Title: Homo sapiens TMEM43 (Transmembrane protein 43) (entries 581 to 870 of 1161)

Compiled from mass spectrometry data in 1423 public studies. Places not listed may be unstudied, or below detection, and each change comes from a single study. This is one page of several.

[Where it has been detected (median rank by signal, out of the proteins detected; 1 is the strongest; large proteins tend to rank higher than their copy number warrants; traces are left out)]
MM.1S cells: #1600 of 5600 (6 studies, 740 to 3300)
CHP-212 cells: #900 of 1900 (1 study)
OV81.2 cells: #1800 of 7200 (1 study)
kidney: #1200 of 3200 (7 studies, 330 to 2000)
trophectoderm-like cells: #1900 of 8600 (1 study)
sputum: #1100 of 2600 (1 study)
glomeruli: #840 of 1600 (3 studies, 510 to 1300)
KM12SM cells: #1700 of 6700 (1 study)
activated CD4+ T cells: #1200 of 3400 (1 study)
Huh1 cells: #1600 of 5900 (2 studies, 1400 to 1800)
MKL-1 cells (Homo sapiens with Merkel cell polyomavirus): #1300 of 3900 (1 study)
BT-474 cells: #1900 of 7700 (2 studies, 1200 to 2600)
liver spheroids: #1600 of 5900 (1 study)
LNCaP cells: #1700 of 6100 (6 studies, 680 to 4100)
pancreatic duct-like organoids: #1500 of 5200 (2 studies, 640 to 2400)
451Lu cells: #1300 of 4000 (1 study)
HBEC3-KT cells: #1400 of 4600 (1 study)
colon mucosa: #1300 of 3700 (4 studies, 960 to 1300)
right ventricle myocardium: #1100 of 2600 (1 study)
KM12C cells: #1800 of 6800 (1 study)
pleura: #1600 of 5500 (1 study)
NIH:OVCAR-3 cells: #1500 of 4900 (1 study)
left ventricle: #1500 of 5000 (5 studies, 1000 to 1800)
QBI-293 cells: #1800 of 7000 (1 study)
K562 cells: #1700 of 6200 (20 studies, middle half 1400 to 2400)
HCC38 cells: #670 of 960 (1 study)
AMO-1 cells: #1600 of 5300 (1 study)
HPAF-II cells: #1100 of 2700 (3 studies, 970 to 1600)
HD-MB03 cells: #1400 of 4300 (2 studies, 1100 to 1800)
endometrium: #1400 of 4000 (1 study)
UT-7 cells: #1700 of 5900 (1 study)
glomerulus: #950 of 1800 (4 studies, 800 to 1000)
OCI-AML3 cells: #1500 of 4300 (3 studies, 1300 to 1700)
OE33 cells: #1500 of 4600 (2 studies, 1100 to 1900)
dentate gyrus: #1500 of 4900 (1 study)
MDA-MB-468 cells: #1700 of 6200 (4 studies, 1600 to 2400)
induced hepatocytes: #1700 of 5900 (1 study)
pancreatic islets: #1500 of 4700 (3 studies, 670 to 2300)
SK-HEP-1 cells: #1300 of 3600 (1 study)
MDA-MB-231-LM2 cells: #1700 of 5600 (1 study)
type 1 skeletal muscle fibers: #970 of 1900 (1 study)
cardiac organoids: #1600 of 5200 (2 studies, 1500 to 1700)
ABC-1 cells: #1300 of 3300 (1 study)
HT-29 cells: #1900 of 7500 (5 studies, 210 to 4300)
SQ20B cells: #1300 of 3200 (1 study)
soleus muscle: #1500 of 4700 (2 studies, 960 to 2100)
cortical plate: #1100 of 2600 (1 study)
microglia: #1900 of 7200 (1 study)
hTERT RPE-1 cells: #1900 of 7100 (3 studies, 1600 to 2300)
RPTEC/TERT1 cells: #1400 of 4000 (1 study)
WaGa cells (Homo sapiens with Merkel cell polyomavirus): #1500 of 4200 (1 study)
RMG-1 cells: #1100 of 2500 (1 study)
HSC-6 cells: #1300 of 3200 (1 study)
kidney cortex: #1600 of 4600 (2 studies, 1500 to 1600)
H1944 cells: #1200 of 2700 (1 study)
hepatocyte-like cells: #1300 of 3300 (1 study)
jejunal mucosa: #1800 of 6400 (1 study)
C3A cells: #1400 of 3400 (1 study)
HCT116 cells: #1700 of 5600 (30 studies, middle half 1400 to 2100)
A549 cells (Homo sapiens with Human adenovirus C serotype 5): #1700 of 5600 (1 study)
HAP1 cells: #1900 of 7100 (10 studies, middle half 1500 to 2300)
nasal epithelium ALI culture (Homo sapiens with Severe acute respiratory syndrome coronavirus 2): #1500 of 4300 (1 study)
naive pluripotent stem cells: #1500 of 4300 (1 study)
Jurkat cells: #1900 of 6500 (14 studies, middle half 1600 to 2200)
EGI-1 cells: #1800 of 5800 (1 study)
neuroblastoma cells: #1100 of 2300 (2 studies, 440 to 1800)
B cells: #1300 of 2900 (3 studies, 800 to 1600)
olfactory bulb: #1400 of 3300 (1 study)
liver: #1600 of 4800 (17 studies, middle half 1300 to 1900)
KBM-7 cells: #2000 of 7500 (1 study)
HCC1937 cells: #1500 of 4100 (1 study)
brainstem: #1500 of 4000 (1 study)
monocytes: #1300 of 2900 (4 studies, 440 to 2300)
Hs 766T cells: #1200 of 2700 (1 study)
A-498 cells: #1700 of 5300 (2 studies, 1600 to 1900)
THP-1 macrophages (Homo sapiens with Vaccinia virus): #2000 of 7200 (1 study)
MD55A3 cells: #2100 of 7700 (1 study)
cardiac microtissue: #1400 of 3300 (1 study)
MRC-5 cells: #1400 of 3500 (3 studies, 410 to 1600)
skeletal muscle: #1200 of 2400 (12 studies, middle half 720 to 1400)
SK-N-SH cells (Homo sapiens with Severe acute respiratory syndrome coronavirus 2): #1700 of 4600 (1 study)
SK-N-BE(2) cells (Homo sapiens with Human alphaherpesvirus 3): #1800 of 5600 (1 study)
primary hepatocytes: #1800 of 5400 (2 studies, 1500 to 2100)
PeTa cells: #1500 of 3700 (1 study)
oocytes: #1100 of 1900 (1 study)
T47D cells: #1500 of 3800 (7 studies, 980 to 2600)
Caco-2 cells: #1700 of 4500 (5 studies, 590 to 2600)
MelJuSo cells: #1800 of 5000 (2 studies, 720 to 2800)
iPSC-derived midbrain progenitor cells: #2000 of 6700 (1 study)
Burkitt lymphoma tumor: #1700 of 4900 (1 study)
iPSC-derived retinal pigment epithelium: #2200 of 7600 (1 study)
prostate tumor orthograft (Homo sapiens with Mus musculus): #1400 of 3000 (1 study)
retinal pigment epithelium: #2100 of 7100 (1 study)
brain: #1700 of 4700 (5 studies, 1200 to 2300)
IMR-32 cells: #1400 of 3200 (1 study)
RT-112 cells: #1300 of 2600 (2 studies, 1000 to 1500)
Huh-7 Lunet cells: #1300 of 2700 (1 study)
HLE-B3 cells: #1700 of 4600 (1 study)
MKN cells: #1200 of 2200 (1 study)
Caco-2 cells (Homo sapiens with Severe acute respiratory syndrome coronavirus 2): #1800 of 5100 (4 studies, 1400 to 2500)
medulla oblongata: #1400 of 2900 (1 study)
blood: #1500 of 3400 (1 study)
seminal vesicle: #1100 of 1800 (1 study)
SCC13 cells: #1700 of 4400 (1 study)
A549 cells (Homo sapiens with Severe acute respiratory syndrome coronavirus 2): #1600 of 4100 (4 studies, 1000 to 2200)
AsPC-1 cells: #1600 of 4000 (3 studies)
cortical neurons: #1200 of 2200 (1 study)
embryonic stem cells: #2200 of 7100 (6 studies, 840 to 4500)
gingival crevicular fluid (Homo sapiens with microbial community): #1300 of 2500 (1 study)
stem cell-derived islets: #1800 of 4700 (1 study)
nasal epithelium ALI culture: #1700 of 4300 (1 study)
iPS cells: #1600 of 3800 (4 studies, 1000 to 2100)
Ishikawa cells: #1900 of 5400 (2 studies, 1400 to 2500)
KMS-34 cells: #1800 of 4700 (1 study)
CHME3 cells: #1700 of 3800 (1 study)
T-ALL cells: #1900 of 4800 (2 studies, 1100 to 2700)
stem cell-derived cerebral organoids: #2000 of 5600 (1 study)
Caki-2 cells: #1600 of 3300 (1 study)
anus: #1400 of 2600 (1 study)
THP-1 cells (Homo sapiens with Semliki Forest virus): #1900 of 4900 (1 study)
cerebral cortex: #2000 of 5600 (3 studies, 1900 to 2600)
metastatic tumor: #1200 of 2100 (1 study)
urine: #1300 of 2300 (1 study)
sperm: #1900 of 5000 (4 studies, 1600 to 2600)
A2780 cells: #2400 of 7300 (3 studies, 1600 to 4900)
ChiPS4 cells: #1700 of 3900 (1 study)
ileum: #1600 of 3500 (1 study)
HepaRG cells: #1300 of 2300 (2 studies, 1000 to 1600)
AGS cells: #2000 of 5300 (3 studies, 900 to 2200)
parietal cortex: #1700 of 3700 (1 study)
CA1 region of hippocampus: #2000 of 5300 (1 study)
white matter: #2000 of 5200 (2 studies, 1500 to 2600)
SD-1 cells: #2100 of 5700 (1 study)
colon goblet cells: #2300 of 6800 (1 study)
NCI-H1568 cells: #2400 of 7200 (1 study)
iPSC-derived cardiomyocyte differentiation culture: #1900 of 4400 (1 study)
bone marrow leukemic blasts: #1300 of 2200 (1 study)
HEK293T cells (Homo sapiens with Severe acute respiratory syndrome coronavirus 2): #2100 of 5200 (1 study)
ascending colon: #1400 of 2300 (1 study)
mammary xenograft tumor (Homo sapiens with Mus musculus): #2600 of 8100 (1 study)
U251 cells: #2300 of 6600 (2 studies, 1900 to 2800)
podocytes: #1500 of 2900 (1 study)
mural thrombus: #1200 of 1700 (1 study)
KM12 cells: #2200 of 5500 (2 studies, 2000 to 2300)
Ramos cells: #2400 of 6600 (3 studies, 2200 to 2800)
SK-MEL-239 cells: #2000 of 4700 (1 study)
kidney organoids: #1800 of 3800 (2 studies, 1700 to 2000)
skin-derived mast cells: #1900 of 4100 (1 study)
HaCaT cells (Homo sapiens with Human alphaherpesvirus 1): #2300 of 5800 (1 study)
ACHN cells: #1700 of 3400 (1 study)
A549-hACE2 cells (Homo sapiens with Severe acute respiratory syndrome coronavirus 2): #2500 of 6700 (1 study)
hepatic progenitor cells: #1700 of 3400 (1 study)
iPSC-derived microglia: #2500 of 6700 (2 studies, 1700 to 3200)
perirhinal cortex: #2100 of 4900 (1 study)
LUHMES cells: #2100 of 4700 (2 studies, 1600 to 2600)
LNCaP AI cells: #2500 of 6700 (1 study)
NCI-H292 cells: #2300 of 6000 (1 study)
A549-hACE2 cells: #2500 of 6700 (1 study)
substantia nigra: #2200 of 5200 (1 study)
SK-BR-3 cells: #2300 of 5600 (3 studies, 1500 to 3700)
cerebellum: #1900 of 3700 (4 studies, 1600 to 2400)
entorhinal cortex: #2100 of 4800 (1 study)
prefrontal cortex: #2900 of 8500 (1 study)
hepatocyte spheroids: #1700 of 3100 (2 studies, 1400 to 2000)
NBL-S cells: #1900 of 3900 (1 study)
HK-2 cells (Homo sapiens with Severe acute respiratory syndrome coronavirus 2): #2100 of 4300 (1 study)
Patu-T cells: #1700 of 2800 (1 study)
NALM-6 cells: #2800 of 8100 (1 study)
OMM2.5 cells: #1800 of 3400 (1 study)
SeAx cells: #1900 of 3500 (1 study)
jejunal enterocytes: #2500 of 6200 (1 study)
occipital cortex: #2000 of 3800 (1 study)
H1688 cells: #1500 of 2200 (1 study)
pancreatic β-like cell spheroids: #1600 of 2400 (1 study)
hepatocytes: #2100 of 4300 (6 studies, 1700 to 2900)
MOLT-4 cells: #2400 of 5600 (2 studies, 1800 to 3000)
stratum corneum: #1900 of 3500 (1 study)
HGEK-16 gingival keratinocytes (Homo sapiens with Aggregatibacter aphrophilus with Aggregatibacter actinomycetemcomitans): #1900 of 3300 (1 study)
HPDE cells: #1600 of 2500 (1 study)
HGEK-16 gingival keratinocytes (Homo sapiens with Aggregatibacter aphrophilus): #1900 of 3300 (1 study)
ovarian clear cell carcinoma cells: #2600 of 6100 (1 study)
HGEK-16 gingival keratinocytes (Homo sapiens with Aggregatibacter actinomycetemcomitans): #1900 of 3300 (1 study)
RC-K8 cells: #2900 of 7800 (1 study)
LN-18 cells: #1600 of 2300 (1 study)
bone marrow plasma cells: #2100 of 3900 (1 study)
neural stem cell spheroids: #1700 of 2600 (1 study)
embryoid bodies: #2900 of 7200 (1 study)
HGEK-16 gingival keratinocytes: #1900 of 3100 (1 study)
SW48 cells: #2000 of 3400 (1 study)
temporal cortex: #2400 of 4800 (2 studies, 1900 to 2900)
temporal lobe: #2100 of 3800 (1 study)
HSB-2 cells: #2000 of 3300 (1 study)
DU145 cells: #2700 of 6200 (2 studies, 2700 to 2800)
low-density neutrophils: #2000 of 3200 (1 study)
lymphoma cell lines: #3400 of 9100 (1 study)
TEX cells: #2900 of 6800 (1 study)
JJN-3 cells: #3200 of 8400 (1 study)
urothelial cells: #3100 of 7500 (1 study)
NCI-H660 cells: #3500 of 9500 (1 study)
cancer cell lines: #3000 of 6900 (2 studies, 1200 to 4800)
choroid plexus organoids: #2900 of 6300 (1 study)
OCI cells: #2000 of 2900 (1 study)
Ewing sarcoma cells: #3100 of 7300 (1 study)
NCI-H929 cells: #3400 of 8500 (1 study)
frontal lobe: #2000 of 3000 (1 study)
urothelial cells (Homo sapiens with BK polyomavirus): #3200 of 7500 (1 study)
OPM-2 cells: #3400 of 8100 (1 study)
Purkinje cells: #2200 of 3400 (1 study)
KM12L4a cells: #2900 of 5600 (1 study)
hippocampus: #2600 of 4700 (2 studies, 2400 to 2900)
Panc 10.05 cells: #2900 of 5500 (1 study)
SW480 and SW620 cells: #2400 of 3700 (1 study)
NLF cells: #2400 of 3600 (1 study)
SEM cells: #3700 of 8100 (1 study)
MUTZ-3 cells: #2600 of 4200 (1 study)
Flp-In 293 cells: #3600 of 7700 (1 study)
LOUCY cells: #2500 of 3600 (1 study)
frontal cortex: #3100 of 5500 (2 studies, 1900 to 4200)
U1 cells (Homo sapiens with Human immunodeficiency virus 1): #3400 of 6400 (1 study)
K029A cells: #3400 of 6600 (1 study)
OCI-Ly1 cells: #3900 of 7900 (1 study)
luminal progenitor cells: #3400 of 5800 (1 study)
LP-1 cells: #4300 of 8100 (1 study)
colon cancer cells: #3700 of 6100 (1 study)
renal proximal tubular epithelial cells: #4300 of 7500 (1 study)
renal proximal tubular epithelial cells (Homo sapiens with BK polyomavirus): #4300 of 7500 (1 study)
JeKo-1 cells: #3800 of 5500 (1 study)
LM2 cells: #4400 of 7400 (1 study)

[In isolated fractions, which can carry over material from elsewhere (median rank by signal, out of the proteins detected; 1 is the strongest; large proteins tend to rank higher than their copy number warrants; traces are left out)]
skin, amyloid fibril extract: #25 of 1900 (1 study)
HEK293T cells, REEP5-positive ER membrane vesicles: #62 of 3700 (1 study)
lung adenocarcinoma cell lines, membranes: #63 of 2200 (1 study)
foreskin fibroblasts, nucleus: #96 of 4500 (1 study)
dermal fibroblasts, extracellular matrix: #71 of 1400 (1 study)
HEK293T cells, SEC61b-positive ER membrane vesicles: #87 of 1700 (1 study)
SHEP21N cells, membranes: #130 of 3200 (1 study)
adipocytes, extracellular vesicles: #75 of 920 (1 study)
P493-6 cells, membranes: #130 of 2700 (1 study)
lung, extracellular vesicles: #120 of 1800 (1 study)
myoblasts, membranes: #170 of 3000 (1 study)
fibroblasts, mitochondria-enriched membranes: #170 of 3100 (1 study)
glioblastoma cells, mitochondria-associated membranes: #270 of 7500 (1 study)
RT4 cells, amyloid fraction: #120 of 1300 (1 study)
neuroblastoma xenograft, plasma membrane: #230 of 4300 (1 study)
IMR-90 cells, insoluble fraction: #330 of 7300 (1 study)
iPSC-derived cardiac fibroblast matrix, decellularized extracellular matrix: #300 of 5700 (1 study)
K562 cells, mitochondria: #220 of 3100 (1 study)
virions (Human betaherpesvirus 5 with Homo sapiens): #210 of 2800 (1 study)
fibroblasts, mitochondria: #200 of 2300 (1 study)
brain microvessels, microvessels: #170 of 1600 (1 study)
skin, soluble ECM extract: #120 of 700 (1 study)
MRC-5 cells, membranes: #240 of 2800 (1 study)
placenta, extracellular matrix: #150 of 1100 (1 study)
brain white matter, myelin: #320 of 4600 (1 study)
stromal vascular fraction, extracellular vesicles: #97 of 390 (1 study)
SH-SY5Y cells, extracellular neuromelanin-like granules: #220 of 1900 (1 study)
PNT2 cells, membranes: #280 of 3000 (1 study)
Ewing sarcoma xenograft tumors, plasma membrane (Homo sapiens with Mus musculus): #220 of 1800 (1 study)
ascites, extracellular vesicles: #290 of 2900 (1 study)
IMR-5 cells, plasma membrane: #360 of 4500 (1 study)
fetal cortex cerebroids, insoluble extracellular matrix fraction: #280 of 2500 (1 study)
U2OS cells, mitochondrial membranes: #350 of 3600 (1 study)
NCI-H358 cells in decellularized lung scaffold, extracellular matrix extract (Homo sapiens with Rattus norvegicus): #320 of 3000 (1 study)
NCI-H358 tumoroids, extracellular matrix extract: #310 of 2500 (1 study)
MOLM-13 cells, mitochondria: #280 of 2100 (1 study)
MDA-MB-231 cells, nucleus: #420 of 4600 (1 study)
trophectoderm stem cells, nanovesicles: #280 of 2100 (1 study)
HEK293T cells, microsomes: #500 of 6400 (1 study)
RPE1 cells, chromatin: #430 of 4600 (1 study)
ARPE-19 cells, late endosomes: #320 of 2400 (1 study)
NB-EBC1 cells, plasma membrane: #460 of 5000 (1 study)
cerebral cortex, microvessels: #510 of 6100 (1 study)
DOK cells, migrasomes: #310 of 2300 (1 study)
Kelly cells, plasma membrane: #390 of 3400 (1 study)
foreskin fibroblasts, cytoplasm: #520 of 5900 (1 study)
carotid atherosclerotic plaque, extracellular vesicles: #210 of 980 (2 studies, 150 to 270)
Caco-2 cells, membranes: #360 of 2600 (1 study)
Huh7 cells, cytoplasm: #540 of 5700 (1 study)
NGP cells, plasma membrane: #530 of 5500 (1 study)
SH-SY5Y cells, plasma membrane: #480 of 4600 (1 study)
HCT116 cells, nucleus: #440 of 3700 (2 studies, 220 to 660)
rhabdomyosarcoma cells, membranes: #490 of 4500 (1 study)
SK-BR-3 cells, membranes: #360 of 2500 (1 study)
metastatic melanoma tissue, extracellular vesicles: #580 of 6000 (1 study)
HEK293 cells, mitochondria: #440 of 3400 (5 studies, 170 to 700)
fibroblasts, organelles: #620 of 6700 (1 study)
glomerulus, cellular fraction: #370 of 2300 (1 study)
SK-N-AS cells, plasma membrane: #510 of 4400 (1 study)
kidney tubulointerstitium, cellular fraction: #340 of 2000 (1 study)
fibroblasts, nucleus: #640 of 6600 (1 study)
fibroblasts, organelles (Homo sapiens with Murine respirovirus): #650 of 6700 (1 study)